ABCG48 ABC transporter G family member 48, Oryza sativa

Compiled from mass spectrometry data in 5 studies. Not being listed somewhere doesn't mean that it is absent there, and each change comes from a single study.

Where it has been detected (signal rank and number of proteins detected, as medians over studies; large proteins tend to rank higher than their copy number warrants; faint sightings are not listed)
* leaf (Oryza sativa with Magnaporthe oryzae) | #570 of 2300 (1 study)
* leaf | #2400 of 5300 (4 studies, 930 to 3800)

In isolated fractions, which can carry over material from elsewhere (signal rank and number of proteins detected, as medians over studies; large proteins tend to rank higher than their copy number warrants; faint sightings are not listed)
* etiolated seedling, plasma membrane | #430 of 1500 (1 study)